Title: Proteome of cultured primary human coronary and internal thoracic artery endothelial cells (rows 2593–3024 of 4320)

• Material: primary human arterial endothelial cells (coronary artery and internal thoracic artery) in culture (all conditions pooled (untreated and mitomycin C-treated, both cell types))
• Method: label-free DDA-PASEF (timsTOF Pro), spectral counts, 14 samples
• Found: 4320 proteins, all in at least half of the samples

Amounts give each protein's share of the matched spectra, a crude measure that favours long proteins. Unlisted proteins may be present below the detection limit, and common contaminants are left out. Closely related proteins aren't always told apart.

Rank,Gene,Description,Amount (ppm)
2593,MET,Hepatocyte growth factor receptor,79
2594,GID8,Glucose-induced degradation protein 8 homolog,79
2595,MINPP1,Multiple inositol polyphosphate phosphatase 1,79
2596,CDK11B,Cyclin-dependent kinase 11B,79
2597,C1QTNF3,Complement C1q tumor necrosis factor-related protein 3,79
2598,NDUFA7,NADH dehydrogenase [ubiquinone] 1 alpha subcomplex subunit 7,79
2599,DCXR,L-xylulose reductase,79
2600,FYN,Tyrosine-protein kinase Fyn,79
2601,ITSN2,Intersectin-2,79
2602,EMC8,ER membrane protein complex subunit 8,79
2603,RDH14,Retinol dehydrogenase 14,79
2604,BRIX1,Ribosome biogenesis protein BRX1 homolog,79
2605,ISOC2,Isochorismatase domain-containing protein 2,78
2606,GNG11,Guanine nucleotide-binding protein G(I)/G(S)/G(O) subunit gamma-11,78
2607,PWP2,Periodic tryptophan protein 2 homolog,78
2608,SYAP1,Synapse-associated protein 1,78
2609,COG7,Conserved oligomeric Golgi complex subunit 7,78
2610,FAH,Fumarylacetoacetase,78
2611,DENND10,DENN domain-containing protein 10,78
2612,RNF14,E3 ubiquitin-protein ligase RNF14,78
2613,POLR2E,"DNA-directed RNA polymerases I, II, and III subunit RPABC1",78
2614,SNX4,Sorting nexin-4,78
2615,ITPA,Inosine triphosphate pyrophosphatase,78
2616,EXOSC5,Exosome complex component RRP46,78
2617,STK25,Serine/threonine-protein kinase 25,78
2618,AARSD1,Alanyl-tRNA editing protein Aarsd1,78
2619,FAHD2A,"Oxaloacetate tautomerase FAHD2A, mitochondrial",78
2620,DDI2,Protein DDI1 homolog 2,78
2621,EBP,"3-beta-hydroxysteroid-Delta(8),Delta(7)-isomerase",78
2622,VPS26B,Vacuolar protein sorting-associated protein 26B,78
2623,TRIP11,Thyroid receptor-interacting protein 11,77
2624,FOXK1,Forkhead box protein K1,77
2625,ADGRL2,Adhesion G protein-coupled receptor L2,77
2626,CYB5R1,NADH-cytochrome b5 reductase 1,77
2627,WIPI2,WD repeat domain phosphoinositide-interacting protein 2,77
2628,RRAS2,Ras-related protein R-Ras2,77
2629,RAB5A,Ras-related protein Rab-5A,77
2630,H2AC4,Histone H2A type 1-B/E,77
2631,CCZ1B,Vacuolar fusion protein CCZ1 homolog B,77
2632,SMARCE1,SWI/SNF-related matrix-associated actin-dependent regulator of chromatin subfamily E member 1,77
2633,STX18,Syntaxin-18,77
2634,EXOC6B,Exocyst complex component 6B,77
2635,PPFIA1,Liprin-alpha-1,77
2636,NEK9,Serine/threonine-protein kinase Nek9,77
2637,ZNF598,E3 ubiquitin-protein ligase ZNF598,77
2638,GADD45GIP1,Large ribosomal subunit protein mL64,77
2639,MRPL38,Large ribosomal subunit protein mL38,76
2640,MAP4K5,Mitogen-activated protein kinase kinase kinase kinase 5,76
2641,RFK,Riboflavin kinase,76
2642,ZC3H4,Zinc finger CCCH domain-containing protein 4,76
2643,C4A,Complement C4-A,76
2644,CNOT9,CCR4-NOT transcription complex subunit 9,76
2645,UBQLN2,Ubiquilin-2,76
2646,PIP4K2A,Phosphatidylinositol 5-phosphate 4-kinase type-2 alpha,76
2647,FXR2,RNA-binding protein FXR2,76
2648,PIGK,GPI-anchor transamidase,76
2649,BYSL,Bystin,76
2650,WDR37,WD repeat-containing protein 37,76
2651,NTPCR,Cancer-related nucleoside-triphosphatase,76
2652,NUDCD2,NudC domain-containing protein 2,76
2653,LZTFL1,Leucine zipper transcription factor-like protein 1,76
2654,BIRC6,Dual E2 ubiquitin-conjugating enzyme/E3 ubiquitin-protein ligase BIRC6,76
2655,SH3KBP1,SH3 domain-containing kinase-binding protein 1,75
2656,RABL6,Rab-like protein 6,75
2657,SLC27A4,Long-chain fatty acid transport protein 4,75
2658,SPATS2,Spermatogenesis-associated serine-rich protein 2,75
2659,RAB13,Ras-related protein Rab-13,75
2660,EIPR1,EARP and GARP complex-interacting protein 1,75
2661,AAMDC,Mth938 domain-containing protein,75
2662,CBX1,Chromobox protein homolog 1,75
2663,RPS27L,Ribosomal protein eS27-like,75
2664,PLPBP,Pyridoxal phosphate homeostasis protein,75
2665,MAOA,Amine oxidase [flavin-containing] A,75
2666,COX7A2,"Cytochrome c oxidase subunit 7A2, mitochondrial",75
2667,AP3S1,AP-3 complex subunit sigma-1,75
2668,EMC3,ER membrane protein complex subunit 3,75
2669,TUBA4A,Tubulin alpha-4A chain,74
2670,CWC15,Spliceosome-associated protein CWC15 homolog,74
2671,WDR44,WD repeat-containing protein 44,74
2672,CDC42EP1,Cdc42 effector protein 1,74
2673,RNMT,mRNA cap guanine-N(7) methyltransferase,74
2674,EXOSC7,Exosome complex component RRP42,74
2675,DIPK2A,Divergent protein kinase domain 2A,74
2676,PLAUR,Urokinase plasminogen activator surface receptor,74
2677,INTS3,Integrator complex subunit 3,74
2678,METTL3,N(6)-adenosine-methyltransferase catalytic subunit METTL3,74
2679,PTP4A2,Protein tyrosine phosphatase type IVA 2,74
2680,MROH1,Maestro heat-like repeat-containing protein family member 1,74
2681,PTTG1IP,Pituitary tumor-transforming gene 1 protein-interacting protein,74
2682,ARL8B,ADP-ribosylation factor-like protein 8B,74
2683,UFD1,Ubiquitin recognition factor in ER-associated degradation protein 1,74
2684,ISYNA1,Inositol-3-phosphate synthase 1,74
2685,CHD2,Chromodomain-helicase-DNA-binding protein 2,74
2686,CPD,Carboxypeptidase D,73
2687,DTD1,D-aminoacyl-tRNA deacylase 1,73
2688,CAMK2G,Calcium/calmodulin-dependent protein kinase type II subunit gamma,73
2689,NFS1,Cysteine desulfurase,73
2690,AVEN,Cell death regulator Aven,73
2691,ADAMTS4,A disintegrin and metalloproteinase with thrombospondin motifs 4,73
2692,CARD6,Caspase recruitment domain-containing protein 6,73
2693,UTP6,U3 small nucleolar RNA-associated protein 6 homolog,73
2694,WDFY3,WD repeat and FYVE domain-containing protein 3,73
2695,FMR1,Fragile X messenger ribonucleoprotein 1,73
2696,SNRPF,Small nuclear ribonucleoprotein F,73
2697,HTATSF1,17S U2 SnRNP complex component HTATSF1,73
2698,YME1L1,ATP-dependent zinc metalloprotease YME1L1,73
2699,EPHB4,Ephrin type-B receptor 4,73
2700,MT-CO2,Cytochrome c oxidase subunit 2,73
2701,ADNP,Activity-dependent neuroprotector homeobox protein,73
2702,BRK1,Protein BRICK1,73
2703,HMGN1,Non-histone chromosomal protein HMG-14,72
2704,AMPD2,AMP deaminase 2,72
2705,RBMS2,"RNA-binding motif, single-stranded-interacting protein 2",72
2706,PRKAG1,5'-AMP-activated protein kinase subunit gamma-1,72
2707,RAPH1,Ras-associated and pleckstrin homology domains-containing protein 1,72
2708,IRGQ,Immunity-related GTPase family Q protein,72
2709,PNO1,RNA-binding protein PNO1,72
2710,ANKRD50,Ankyrin repeat domain-containing protein 50,72
2711,ECHDC1,Ethylmalonyl-CoA decarboxylase,72
2712,NDUFA8,NADH dehydrogenase [ubiquinone] 1 alpha subcomplex subunit 8,72
2713,AGPAT5,1-acyl-sn-glycerol-3-phosphate acyltransferase epsilon,72
2714,ATP6V1D,V-type proton ATPase subunit D,72
2715,SRSF4,Serine/arginine-rich splicing factor 4,72
2716,PHLDB2,Pleckstrin homology-like domain family B member 2,72
2717,SCOC,Short coiled-coil protein,72
2718,SETD3,Actin-histidine N-methyltransferase,72
2719,TAOK3,Serine/threonine-protein kinase TAO3,72
2720,XRCC1,DNA repair protein XRCC1,72
2721,DPY30,Protein dpy-30 homolog,72
2722,ITCH,E3 ubiquitin-protein ligase Itchy homolog,72
2723,TXNDC12,Thioredoxin domain-containing protein 12,71
2724,RANBP6,Ran-binding protein 6,71
2725,TRADD,Tumor necrosis factor receptor type 1-associated DEATH domain protein,71
2726,OSBPL10,Oxysterol-binding protein-related protein 10,71
2727,CBR3,Carbonyl reductase [NADPH] 3,71
2728,WDR26,WD repeat-containing protein 26,71
2729,SNAP29,Synaptosomal-associated protein 29,71
2730,PSMG4,Proteasome assembly chaperone 4,71
2731,GLRX5,"Glutaredoxin-related protein 5, mitochondrial",71
2732,MEAK7,MTOR-associated protein MEAK7,71
2733,DDX20,Probable ATP-dependent RNA helicase DDX20,71
2734,STK38,Serine/threonine-protein kinase 38,71
2735,CDKN2A,Cyclin-dependent kinase inhibitor 2A,71
2736,AATF,Protein AATF,71
2737,EIF4EBP1,Eukaryotic translation initiation factor 4E-binding protein 1,71
2738,SSR1,Translocon-associated protein subunit alpha,71
2739,DDX47,Probable ATP-dependent RNA helicase DDX47,70
2740,SLC25A10,Mitochondrial dicarboxylate carrier,70
2741,DBT,"Lipoamide acyltransferase component of branched-chain alpha-keto acid dehydrogenase complex, mitochondrial",70
2742,TRMT1,tRNA (guanine(26)-N(2))-dimethyltransferase,70
2743,GPX8,Probable glutathione peroxidase 8,70
2744,NDUFV2,"NADH dehydrogenase [ubiquinone] flavoprotein 2, mitochondrial",70
2745,SCD,Stearoyl-CoA desaturase,70
2746,KGD4,Alpha-ketoglutarate dehydrogenase component 4,70
2747,MFAP1,Microfibrillar-associated protein 1,70
2748,SNRPC,U1 small nuclear ribonucleoprotein C,70
2749,UBE4A,Ubiquitin conjugation factor E4 A,70
2750,RCL1,RNA 3'-terminal phosphate cyclase-like protein,70
2751,BABAM1,BRISC and BRCA1-A complex member 1,70
2752,EEF2K,Eukaryotic elongation factor 2 kinase,70
2753,ATP5IF1,"ATPase inhibitor, mitochondrial",70
2754,UBA5,Ubiquitin-like modifier-activating enzyme 5,70
2755,NUDT19,Acyl-coenzyme A diphosphatase NUDT19,70
2756,PFDN4,Prefoldin subunit 4,70
2757,NLE1,Notchless protein homolog 1,70
2758,TTC9C,Tetratricopeptide repeat protein 9C,70
2759,WTAP,Pre-mRNA-splicing regulator WTAP,70
2760,ACVRL1,Activin receptor type-1-like,70
2761,IKBKG,NF-kappa-B essential modulator,70
2762,RBFOX2,RNA binding protein fox-1 homolog 2,69
2763,YY1,Transcriptional repressor protein YY1,69
2764,RELL1,RELT-like protein 1,69
2765,FTSJ1,tRNA (cytidine(32)/guanosine(34)-2'-O)-methyltransferase,69
2766,MRPS34,Small ribosomal subunit protein mS34,69
2767,CCDC93,Coiled-coil domain-containing protein 93,69
2768,NUP43,Nucleoporin Nup43,69
2769,SMCHD1,Structural maintenance of chromosomes flexible hinge domain-containing protein 1,69
2770,MTX2,Metaxin-2,69
2771,MAP2K4,Dual specificity mitogen-activated protein kinase kinase 4,69
2772,GAR1,H/ACA ribonucleoprotein complex subunit 1,69
2773,LAMP1,Lysosome-associated membrane glycoprotein 1,69
2774,LYPLAL1,Lysophospholipase-like protein 1,69
2775,GOSR2,Golgi SNAP receptor complex member 2,69
2776,TEX264,Testis-expressed protein 264,69
2777,PNKP,Bifunctional polynucleotide phosphatase/kinase,69
2778,ENO2,Gamma-enolase,69
2779,POGZ,Pogo transposable element with ZNF domain,69
2780,USP47,Ubiquitin carboxyl-terminal hydrolase 47,69
2781,MIX23,Protein MIX23,69
2782,AKAP8,A-kinase anchor protein 8,68
2783,TIMM8A,Mitochondrial import inner membrane translocase subunit Tim8 A,68
2784,TIMM9,Mitochondrial import inner membrane translocase subunit Tim9,68
2785,ATAD3B,ATPase family AAA domain-containing protein 3B,68
2786,PYCARD,Apoptosis-associated speck-like protein containing a CARD,68
2787,CLPTM1L,Lipid scramblase CLPTM1L,68
2788,CERS2,Ceramide synthase 2,68
2789,NUFIP2,FMR1-interacting protein NUFIP2,68
2790,B4GALT1,"Beta-1,4-galactosyltransferase 1",68
2791,GIMAP7,GTPase IMAP family member 7,68
2792,COX20,"Cytochrome c oxidase assembly protein COX20, mitochondrial",68
2793,SYNE1,Nesprin-1,68
2794,GOLPH3L,Golgi phosphoprotein 3-like,68
2795,MRRF,"Ribosome-recycling factor, mitochondrial",68
2796,NCAPH,Condensin complex subunit 2,68
2797,SELENOH,Selenoprotein H,68
2798,TGFB1,Transforming growth factor beta-1 proprotein,68
2799,SLC9A1,Sodium/hydrogen exchanger 1,68
2800,SMNDC1,Survival of motor neuron-related-splicing factor 30,68
2801,DOCK7,Dedicator of cytokinesis protein 7,67
2802,TM9SF4,Transmembrane 9 superfamily member 4,67
2803,SCPEP1,Retinoid-inducible serine carboxypeptidase,67
2804,ARMC10,Armadillo repeat-containing protein 10,67
2805,CLNS1A,Methylosome subunit pICln,67
2806,CLEC3B,Tetranectin,67
2807,MSRA,Mitochondrial peptide methionine sulfoxide reductase,67
2808,XAB2,Pre-mRNA-splicing factor SYF1,67
2809,PRKACB,cAMP-dependent protein kinase catalytic subunit beta,67
2810,PUS1,Pseudouridylate synthase 1 homolog,67
2811,ACOX3,Peroxisomal acyl-coenzyme A oxidase 3,67
2812,CHMP6,Charged multivesicular body protein 6,67
2813,H2AC11,Histone H2A type 1,67
2814,ALAD,Delta-aminolevulinic acid dehydratase,67
2815,CUTA,Protein CutA,67
2816,XXYLT1,Xyloside xylosyltransferase 1,67
2817,SPNS1,Protein spinster homolog 1,67
2818,RBM15,RNA-binding protein 15,67
2819,IKBKB,Inhibitor of nuclear factor kappa-B kinase subunit beta,67
2820,SCAF4,SR-related and CTD-associated factor 4,67
2821,FLAD1,FAD synthase,66
2822,S1PR1,Sphingosine 1-phosphate receptor 1,66
2823,GLMN,Glomulin,66
2824,EXOSC6,Exosome complex component MTR3,66
2825,MRPS17,Small ribosomal subunit protein uS17m,66
2826,MTMR10,Myotubularin-related protein 10,66
2827,ENDOD1,Endonuclease domain-containing 1 protein,66
2828,EMC7,Endoplasmic reticulum membrane protein complex subunit 7,66
2829,MRPL48,Large ribosomal subunit protein mL48,66
2830,SCAMP2,Secretory carrier-associated membrane protein 2,66
2831,FAM107B,Protein FAM107B,66
2832,DCTPP1,dCTP pyrophosphatase 1,66
2833,DHRS1,Dehydrogenase/reductase SDR family member 1,66
2834,ISG15,Ubiquitin-like protein ISG15,66
2835,RRP8,Ribosomal RNA-processing protein 8,66
2836,RAB8B,Ras-related protein Rab-8B,66
2837,CTBP2,C-terminal-binding protein 2,65
2838,MPP1,55 kDa erythrocyte membrane protein,65
2839,ACYP1,Acylphosphatase-1,65
2840,ERLEC1,Endoplasmic reticulum lectin 1,65
2841,DNAJC2,DnaJ homolog subfamily C member 2,65
2842,GEMIN4,Gem-associated protein 4,65
2843,GTF2F2,General transcription factor IIF subunit 2,65
2844,CHMP3,Charged multivesicular body protein 3,65
2845,RBM42,RNA-binding protein 42,65
2846,EXOSC2,Exosome complex component RRP4,65
2847,ARL6IP1,ADP-ribosylation factor-like protein 6-interacting protein 1,65
2848,ALG5,Dolichyl-phosphate beta-glucosyltransferase,65
2849,BPNT2,"Golgi-resident adenosine 3',5'-bisphosphate 3'-phosphatase",65
2850,NIFK,MKI67 FHA domain-interacting nucleolar phosphoprotein,65
2851,SRSF11,Serine/arginine-rich splicing factor 11,65
2852,PCM1,Pericentriolar material 1 protein,65
2853,PSMG3,Proteasome assembly chaperone 3,65
2854,VPS36,Vacuolar protein-sorting-associated protein 36,65
2855,TNFAIP2,Tumor necrosis factor alpha-induced protein 2,65
2856,ITSN1,Intersectin-1,64
2857,TIMM10,Mitochondrial import inner membrane translocase subunit Tim10,64
2858,TMX4,Thioredoxin-related transmembrane protein 4,64
2859,IGF2BP1,Insulin-like growth factor 2 mRNA-binding protein 1,64
2860,LRRC57,Leucine-rich repeat-containing protein 57,64
2861,LYAR,Cell growth-regulating nucleolar protein,64
2862,SEH1L,Nucleoporin SEH1,64
2863,ARMC6,Armadillo repeat-containing protein 6,64
2864,DUSP23,Dual specificity protein phosphatase 23,64
2865,STRN3,Striatin-3,64
2866,CLASP2,CLIP-associating protein 2,64
2867,MTMR12,Myotubularin-related protein 12,64
2868,NT5DC2,5'-nucleotidase domain-containing protein 2,64
2869,FTO,Alpha-ketoglutarate-dependent dioxygenase FTO,64
2870,TXNDC9,Thioredoxin domain-containing protein 9,64
2871,BRCC3,Lys-63-specific deubiquitinase BRCC36,64
2872,MRPL58,Large ribosomal subunit protein mL62,64
2873,SEC14L1,SEC14-like protein 1,63
2874,CHCHD6,MICOS complex subunit MIC25,63
2875,MRPL14,Large ribosomal subunit protein uL14m,63
2876,SEPTIN6,Septin-6,63
2877,VCPIP1,Deubiquitinating protein VCPIP1,63
2878,MCCC1,"Methylcrotonoyl-CoA carboxylase subunit alpha, mitochondrial",63
2879,MACROD1,ADP-ribose glycohydrolase MACROD1,63
2880,LSM7,U6 snRNA-associated Sm-like protein LSm7,63
2881,TBL2,Transducin beta-like protein 2,63
2882,NEK7,Serine/threonine-protein kinase Nek7,63
2883,AP2S1,AP-2 complex subunit sigma,63
2884,GABARAPL2,Gamma-aminobutyric acid receptor-associated protein-like 2,63
2885,RRP1B,Ribosomal RNA processing protein 1 homolog B,63
2886,BICD2,Protein bicaudal D homolog 2,63
2887,DIMT1,Dimethyladenosine transferase,63
2888,MGAT2,"Alpha-1,6-mannosyl-glycoprotein 2-beta-N-acetylglucosaminyltransferase",63
2889,JPT2,Jupiter microtubule associated homolog 2,63
2890,UBE2G2,Ubiquitin-conjugating enzyme E2 G2,63
2891,UFM1,Ubiquitin-fold modifier 1,63
2892,MRPL27,Large ribosomal subunit protein bL27m,63
2893,FAF1,FAS-associated factor 1,63
2894,RETREG3,Reticulophagy regulator 3,62
2895,WASL,Actin nucleation-promoting factor WASL,62
2896,JAG1,Protein jagged-1,62
2897,TMEM109,Voltage-gated monoatomic cation channel TMEM109,62
2898,TPRG1L,Tumor protein p63-regulated gene 1-like protein,62
2899,ANKRD28,Serine/threonine-protein phosphatase 6 regulatory ankyrin repeat subunit A,62
2900,LSG1,Large subunit GTPase 1 homolog,62
2901,FADS2,Acyl-CoA 6-desaturase,62
2902,PHLDB1,Pleckstrin homology-like domain family B member 1,62
2903,PSPH,Phosphoserine phosphatase,62
2904,NUDT16,U8 snoRNA-decapping enzyme,62
2905,TFPI,Tissue factor pathway inhibitor,62
2906,HDDC3,"Guanosine-3',5'-bis(diphosphate) 3'-pyrophosphohydrolase MESH1",62
2907,UTP18,U3 small nucleolar RNA-associated protein 18 homolog,62
2908,BCS1L,Mitochondrial chaperone BCS1,62
2909,NDUFB1,NADH dehydrogenase [ubiquinone] 1 beta subcomplex subunit 1,62
2910,LGALS9,Galectin-9,62
2911,PPCS,Phosphopantothenate--cysteine ligase,61
2912,WDR43,WD repeat-containing protein 43,61
2913,MRPL23,Large ribosomal subunit protein uL23m,61
2914,SLC30A7,Zinc transporter 7,61
2915,MAP2,Microtubule-associated protein 2,61
2916,KIF1B,Kinesin-like protein KIF1B,61
2917,PRPF38A,Pre-mRNA-splicing factor 38A,61
2918,BCL2L13,Bcl-2-like protein 13,61
2919,THOC3,THO complex subunit 3,61
2920,LZIC,Protein LZIC,61
2921,PCID2,PCI domain-containing protein 2,61
2922,DHX57,Putative ATP-dependent RNA helicase DHX57,61
2923,USP8,Ubiquitin carboxyl-terminal hydrolase 8,61
2924,MTMR2,"Phosphatidylinositol-3,5-bisphosphate 3-phosphatase MTMR2",61
2925,VPS37B,Vacuolar protein sorting-associated protein 37B,61
2926,TNFRSF10C,Tumor necrosis factor receptor superfamily member 10C,61
2927,P3H4,Endoplasmic reticulum protein SC65,61
2928,PUDP,Pseudouridine-5'-phosphatase,61
2929,MRPS10,Small ribosomal subunit protein uS10m,61
2930,HAGH,"Hydroxyacylglutathione hydrolase, mitochondrial",61
2931,NEDD1,Protein NEDD1,61
2932,ENDOG,"Endonuclease G, mitochondrial",61
2933,EXOSC8,Exosome complex component RRP43,61
2934,PTRHD1,Putative peptidyl-tRNA hydrolase PTRHD1,60
2935,ZDHHC13,Palmitoyltransferase ZDHHC13,60
2936,MICAL2,[F-actin]-monooxygenase MICAL2,60
2937,RASA3,Ras GTPase-activating protein 3,60
2938,TPMT,Thiopurine S-methyltransferase,60
2939,GOSR1,Golgi SNAP receptor complex member 1,60
2940,HYPK,Huntingtin-interacting protein K,60
2941,CHMP1A,Charged multivesicular body protein 1a,60
2942,SOAT1,Sterol O-acyltransferase 1,60
2943,RAP2C,Ras-related protein Rap-2c,60
2944,ASCC2,Activating signal cointegrator 1 complex subunit 2,60
2945,STAU2,Double-stranded RNA-binding protein Staufen homolog 2,60
2946,KIF1C,Kinesin-like protein KIF1C,60
2947,RICTOR,Rapamycin-insensitive companion of mTOR,60
2948,USP48,Ubiquitin carboxyl-terminal hydrolase 48,60
2949,GATD1,Glutamine amidotransferase-like class 1 domain-containing protein 1,60
2950,EXOSC4,Exosome complex component RRP41,60
2951,TAGLN,Transgelin,60
2952,MRPL17,Large ribosomal subunit protein bL17m,60
2953,KIAA1671,Uncharacterized protein KIAA1671,60
2954,NELFCD,Negative elongation factor C/D,60
2955,YTHDC2,3'-5' RNA helicase YTHDC2,60
2956,MCRIP1,Mapk-regulated corepressor-interacting protein 1,59
2957,SLC7A1,High affinity cationic amino acid transporter 1,59
2958,TOR1B,Torsin-1B,59
2959,RGL2,Ral guanine nucleotide dissociation stimulator-like 2,59
2960,ATP8B1,Phospholipid-transporting ATPase IC,59
2961,MIPEP,Mitochondrial intermediate peptidase,59
2962,MICOS13,MICOS complex subunit MIC13,59
2963,AP1S1,AP-1 complex subunit sigma-1A,59
2964,BIN1,Myc box-dependent-interacting protein 1,59
2965,ESM1,Endothelial cell-specific molecule 1,59
2966,GSTM1,Glutathione S-transferase Mu 1,59
2967,MRPL46,Large ribosomal subunit protein mL46,59
2968,MRPL24,Large ribosomal subunit protein uL24m,59
2969,DLGAP4,Disks large-associated protein 4,59
2970,LAS1L,Ribosomal biogenesis protein LAS1L,59
2971,UBXN7,UBX domain-containing protein 7,59
2972,NELFE,Negative elongation factor E,59
2973,AASDHPPT,L-aminoadipate-semialdehyde dehydrogenase-phosphopantetheinyl transferase,59
2974,QSOX1,Sulfhydryl oxidase 1,59
2975,MTM1,Myotubularin,59
2976,RHOJ,Rho-related GTP-binding protein RhoJ,59
2977,AGFG2,Arf-GAP domain and FG repeat-containing protein 2,59
2978,STAG2,Cohesin subunit SA-2,59
2979,LIMD2,LIM domain-containing protein 2,59
2980,ABR,Active breakpoint cluster region-related protein,58
2981,PPP1R21,Protein phosphatase 1 regulatory subunit 21,58
2982,RAB27A,Ras-related protein Rab-27A,58
2983,SUPV3L1,"ATP-dependent RNA helicase SUPV3L1, mitochondrial",58
2984,LRCH3,DISP complex protein LRCH3,58
2985,NDUFC2,NADH dehydrogenase [ubiquinone] 1 subunit C2,58
2986,PTBP3,Polypyrimidine tract-binding protein 3,58
2987,GALK2,N-acetylgalactosamine kinase,58
2988,HSD17B11,Estradiol 17-beta-dehydrogenase 11,58
2989,UQCR10,Cytochrome b-c1 complex subunit 9,58
2990,DNAJC19,Mitochondrial import inner membrane translocase subunit TIM14,58
2991,PYM1,Partner of Y14 and mago,58
2992,UBL4A,Ubiquitin-like protein 4A,57
2993,FCGRT,IgG receptor FcRn large subunit p51,57
2994,CSNK1E,Casein kinase I isoform epsilon,57
2995,SMARCC1,SWI/SNF complex subunit SMARCC1,57
2996,CNOT7,CCR4-NOT transcription complex subunit 7,57
2997,CTCF,Transcriptional repressor CTCF,57
2998,PAK1IP1,p21-activated protein kinase-interacting protein 1,57
2999,PCBD1,Pterin-4-alpha-carbinolamine dehydratase,57
3000,PATL1,Protein PAT1 homolog 1,57
3001,MTMR9,Myotubularin-related protein 9,57
3002,MRPS28,Small ribosomal subunit protein bS1m,57
3003,UBE3A,Ubiquitin-protein ligase E3A,57
3004,SF3B4,Splicing factor 3B subunit 4,56
3005,SNX18,Sorting nexin-18,56
3006,LSM3,U6 snRNA-associated Sm-like protein LSm3,56
3007,DCP1A,mRNA-decapping enzyme 1A,56
3008,RWDD1,RWD domain-containing protein 1,56
3009,SNX27,Sorting nexin-27,56
3010,MAPKAPK2,MAP kinase-activated protein kinase 2,56
3011,PDE4D,"3',5'-cyclic-AMP phosphodiesterase 4D",56
3012,RNF149,E3 ubiquitin-protein ligase RNF149,56
3013,NDUFA2,NADH dehydrogenase [ubiquinone] 1 alpha subcomplex subunit 2,56
3014,INPP5K,Inositol polyphosphate 5-phosphatase K,56
3015,DDX50,ATP-dependent RNA helicase DDX50,56
3016,NF2,Merlin,56
3017,TGFBRAP1,Transforming growth factor-beta receptor-associated protein 1,56
3018,MPDU1,Mannose-P-dolichol utilization defect 1 protein,56
3019,TMEM205,Transmembrane protein 205,56
3020,MRPS2,Small ribosomal subunit protein uS2m,56
3021,NDUFAF4,NADH dehydrogenase [ubiquinone] 1 alpha subcomplex assembly factor 4,56
3022,B3GLCT,"Beta-1,3-glucosyltransferase",56
3023,SLC44A2,Choline transporter-like protein 2,56
3024,GNPDA2,Glucosamine-6-phosphate deaminase 2,56